Title: PG 42:7

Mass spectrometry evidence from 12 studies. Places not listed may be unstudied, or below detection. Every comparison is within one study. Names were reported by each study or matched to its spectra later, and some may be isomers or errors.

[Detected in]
Huh-7 Lok cells (Homo sapiens)  2 studies
Huh7 cells (Homo sapiens)  1 study
GSC 8-11 cells (Homo sapiens)  1 study
BT-549 cells (Homo sapiens)  1 study
prostate (Homo sapiens)  1 study
Hep3B cells (Homo sapiens)  1 study
liver (Mus musculus)  1 study
dorsal root ganglion (Mus musculus)  1 study
sciatic nerve (Mus musculus)  1 study
kidney (Mus musculus)  1 study
Neuro2A cells (Mus musculus)  1 study
distal colon (Rattus norvegicus)  1 study
colon (Rattus norvegicus)  1 study
intestinal neoplasm (Rattus norvegicus)  1 study

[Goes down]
fish oil vs no fish oil, with tumor, in distal colon of rats: 2.9× (n=3)